# CSPG4 – Chondroitin sulfate proteoglycan 4, Felis catus [M3WGW7]

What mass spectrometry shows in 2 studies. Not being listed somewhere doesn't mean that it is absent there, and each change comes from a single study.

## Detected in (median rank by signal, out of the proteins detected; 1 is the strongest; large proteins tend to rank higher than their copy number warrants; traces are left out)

- skeletal muscle: rank 590 of 2100 (1 study)
- blood serum: rank 750 of 1600 (1 study)
- connective tissue: rank 1100 of 1800 (1 study)